# PORB Protochlorophyllide reductase B, chloroplastic, Arabidopsis thaliana

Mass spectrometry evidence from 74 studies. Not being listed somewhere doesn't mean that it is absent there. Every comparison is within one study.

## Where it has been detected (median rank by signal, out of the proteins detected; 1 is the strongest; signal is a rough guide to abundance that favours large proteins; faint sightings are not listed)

* leaf epidermis | no. 120 of 3700 (1 study)
* leaf epidermis (Arabidopsis thaliana with Fusarium graminearum) | no. 130 of 3600 (1 study)
* rosette | no. 180 of 2500 (5 studies, 77 to 200)
* shoot | no. 270 of 4400 (5 studies, 140 to 450)
* leaf | no. 240 of 2500 (15 studies, middle half 150 to 340)
* seedling | no. 320 of 3800 (20 studies, middle half 160 to 510)
* whole plant | no. 470 of 4800 (4 studies, 400 to 530)
* cell suspension culture | no. 810 of 4800 (1 study)
* cultured cells | no. 1200 of 3500 (1 study)
* seed | no. 830 of 1400 (1 study)
* seedling (Arabidopsis thaliana with Actinacidiphila cocklensis) | no. 1200 of 2400 (1 study)
* seedling (Arabidopsis thaliana with Actinacidiphila bryophytorum) | no. 1300 of 2400 (1 study)
* root | no. 2500 of 5700 (2 studies, 2500 to 2600)

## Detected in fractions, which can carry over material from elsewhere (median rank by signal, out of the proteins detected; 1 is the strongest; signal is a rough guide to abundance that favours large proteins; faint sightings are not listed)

* leaf, chloroplasts | no. 54 of 1400 (1 study)
* chloroplasts | no. 76 of 2000 (2 studies, 59 to 92)
* cotyledon, soluble fraction | no. 100 of 1800 (1 study)
* thylakoid, stroma lamellae | no. 52 of 410 (1 study)
* leaf, thylakoid membranes | no. 100 of 1100 (3 studies, 97 to 210)
* leaf, endogenous peptides | no. 52 of 180 (1 study)
* shoot, thylakoids | no. 200 of 2600 (1 study)
* leaf, thylakoid BN-PAGE band 1 | no. 85 of 460 (1 study)
* hypocotyl, membranes | no. 150 of 910 (1 study)
* leaf, thylakoid BN-PAGE band 2 | no. 110 of 440 (1 study)
* leaf, cell wall | no. 260 of 2300 (1 study)
* hypocotyl, cytosol | no. 250 of 1700 (1 study)
* leaf, membranes | no. 320 of 2600 (1 study)
* leaf, ammonium sulfate fraction | no. 300 of 1300 (1 study)
* inflorescence, nuclei-enriched extract | no. 750 of 3200 (1 study)

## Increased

* 48 h vs 26 h after imbibition, in seeds of Arabidopsis thaliana Col-0: 47x (n=3)
* 72 h vs 48 h after imbibition, in seeds of Arabidopsis thaliana Col-0: 4.8x (n=3)
* carbon starvation vs control with carbon, in Arabidopsis thaliana Col-0 plants: 1.5x (n=4)

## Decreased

* phosphate vs phosphate-starved, in Arabidopsis thaliana suspension cell cultures: 2.2x (n=4)
* phosphate vs phosphite, in Arabidopsis thaliana suspension cell cultures: 1.7x (n=4)
* combined high light and chilling stress (72 h) vs control conditions, in Col-0, in rosette leaves of Arabidopsis thaliana Col-0 plants: 2.4x (n=3)
* ciaf1-1 mutant vs wild type Col-0, in leaves of mature rosette of Arabidopsis thaliana: 1.3x (n=2)
* iron deficiency vs control, in rosette leaves of hydroponically grown Arabidopsis thaliana Col-0 plants: 3.3x (n=4)
* simultaneous copper and iron deficiency vs control, in rosette leaves of hydroponically grown Arabidopsis thaliana Col-0 plants: 4.9x (n=4)
* hypk-1 mutant vs wild type, in leaves of Arabidopsis thaliana plants: 1.6x (n=3)
* hypk-3 mutant vs wild type, in leaves of Arabidopsis thaliana plants: 1.6x (n=3)
* amiNAA10 knockdown vs wild type, in leaves of Arabidopsis thaliana: 3.1x (n=3)
* amiNAA15 knockdown vs wild type, in leaves of Arabidopsis thaliana: 1.7x (n=3)
* pNHP1 line vs wild type, in leaves of 28-day-old Arabidopsis thaliana plants: 2.3x (n=3)
* pNHP2 line vs wild type, in leaves of 28-day-old Arabidopsis thaliana plants: 2.6x (n=3)
* 24 h high light vs control light, wild type, in leaves of five-week-old Arabidopsis thaliana plants: 1.5x (n=3)
* gnat7 knockout vs wild type, in rosette leaves of 7-week-old Arabidopsis thaliana Col-0 plants grown in short days: 1.6x (n=4)
* rve4/6/8 mutant vs wild type, both at ZT12, in rosettes of Arabidopsis thaliana plants: 1.6x (n=4)
* Cvi-0 vs Col-0, imbibed seeds, monosomal fraction, in seeds of Arabidopsis thaliana accession Cvi-0 vs seeds of Arabidopsis thaliana accession Col-0: 10x (n=3)
* Cvi-0 vs Col-0, imbibed seeds, polysomal fraction, in seeds of Arabidopsis thaliana accession Cvi-0 vs seeds of Arabidopsis thaliana accession Col-0: 6.4x (n=3)
* 12 h white light vs 0 h (etiolated), in whole seedlings of Arabidopsis thaliana Col-0 grown 3 days in the dark: 2.9x (n=3)
* 24 h white light vs 0 h (etiolated), in whole seedlings of Arabidopsis thaliana Col-0 grown 3 days in the dark: 2x (n=3)
* 72 h white light vs 0 h (etiolated), in whole seedlings of Arabidopsis thaliana Col-0 grown 3 days in the dark: 2x (n=3)
* bpg2-2 mutant vs wild type, in 3-day-old Arabidopsis thaliana seedlings: 2.4x (n=3)
* heterozygous uS10c deletion vs wild type, in 3-day-old Arabidopsis thaliana seedlings: 2x (n=3)
* bpg2 mutant with heterozygous uS10c deletion vs wild type, in 3-day-old Arabidopsis thaliana seedlings: 4.5x (n=3)
* 150 mM NaCl for 2 days vs untreated, in Col-0, in seedlings of Arabidopsis thaliana Col-0: 1.8x (n=3)
* cycloheximide (24 h) vs no cycloheximide (24 h), wild type, in 15-day-old Arabidopsis thaliana Col-0 seedlings grown on MS agar with 1% sucrose: 2.2x (n=5)
* lincomycin vs untreated, in Col-0, in 6-day-old Arabidopsis thaliana Col-0 seedlings: 36x (n=3)
* lincomycin vs untreated, in gun1-102 mutant, in 6-day-old Arabidopsis thaliana gun1-102 mutant seedlings: 32x (n=3)
* var1-1 mutant vs wild type, under cold stress at 12 °C, in whole Arabidopsis thaliana plants: 6x (n=3)
* light-grown vs dark-grown, in Arabidopsis thaliana cell suspension cultures: 5.2x (n=4)
* nitrogen starvation vs control with nitrogen, in Arabidopsis thaliana Col-0 plants: 5.6x (n=4)
* nitrogen starvation vs control with nitrogen, in atg5 knockout, in Arabidopsis thaliana plants: 6.8x (n=4)
* nitrogen starvation vs control with nitrogen, in atg7 knockout, in Arabidopsis thaliana plants: 21x (n=4)
* nitrogen starvation vs control with nitrogen, in atg8 nine-gene mutant, in Arabidopsis thaliana plants: 16x (n=4)

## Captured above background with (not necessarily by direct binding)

* RPT4a pull-down vs untagged Col-0 control, both without ATP, in affinity purifications from Arabidopsis thaliana seedlings: 2.3x (n=3)
* RPT4b pull-down vs untagged Col-0 control, both without ATP, in affinity purifications from Arabidopsis thaliana seedlings: 2.2x (n=3)
* NFU1-GFP pull-down vs GFP alone, in anti-GFP pull-downs from 14-day-old Arabidopsis thaliana seedlings: 9.7x (n=4)
* GFP-AGO1 pull-down vs Col-0 (no GFP) control pull-down, both after 1 h at 37°C, in anti-GFP pull-downs from Arabidopsis thaliana seedlings: 5.8x (n=4)
* SWP73A-YFP pull-down vs YFP-only control, in anti-GFP pull-downs from three-week-old Arabidopsis thaliana plants: 2.8x (n=6)
* SWP73B-YFP pull-down vs YFP-only control, in anti-GFP pull-downs from three-week-old Arabidopsis thaliana plants: 2.5x (n=6)